## tecrb Very-long-chain enoyl-CoA reductase, Danio rerio [Q7T390]

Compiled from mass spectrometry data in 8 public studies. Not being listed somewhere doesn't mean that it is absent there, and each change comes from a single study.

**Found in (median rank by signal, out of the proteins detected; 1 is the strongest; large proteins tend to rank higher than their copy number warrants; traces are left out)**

embryo — #850 of 7700 (1 study)
gastrointestinal tract — #690 of 1700 (1 study)
atrium — #1300 of 5300 (1 study)
eye — #1000 of 2700 (1 study)
ventricle — #1500 of 5000 (1 study)
larval trunk — #1700 of 5700 (1 study)
PAC2 cells — #2200 of 6400 (1 study)
sperm — #2700 of 4700 (1 study)
larva — #3900 of 6000 (1 study)